== Caenorhabditis elegans CELE_Y71H2B.4 – Lipoprotein ==

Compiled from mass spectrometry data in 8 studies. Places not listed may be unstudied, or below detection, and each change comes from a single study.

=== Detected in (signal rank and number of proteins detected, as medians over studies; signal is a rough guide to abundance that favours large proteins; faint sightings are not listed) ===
adult worm; rank 240 of 1900 (1 study)
whole animal; rank 1300 of 2200 (1 study)
whole body; rank 1900 of 4900 (4 studies, 1200 to 3600)

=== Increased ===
adult day 10 vs adult day 1 [single whole adult Caenorhabditis elegans worms]: quantified only in Day 10 (n=10)
adult day 5 vs adult day 1 [single whole adult Caenorhabditis elegans worms]: quantified only in Day 5 (n=11)
UV-B (60 mJ/cm2, 6 h) vs mock treatment [whole L1 larvae of Caenorhabditis elegans lin-52(n771) mutants]: 1.6× (n=5)
day 5 vs day 1 of adulthood, wild type [whole adult C. elegans worms]: 1.8× (n=4)
day 15 vs day 1 of adulthood, wild type [whole adult C. elegans worms]: 3.1× (n=4)
adult day 12 vs adult day 2, both control RNAi [whole adult Caenorhabditis elegans worms fed E. coli HT115]: 1.9× (n=5)

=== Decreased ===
mobility class C vs mobility class A [single whole aged Caenorhabditis elegans worms]: 12× (n=10)
mobility class C vs mobility class B [single whole aged Caenorhabditis elegans worms]: 14× (n=10)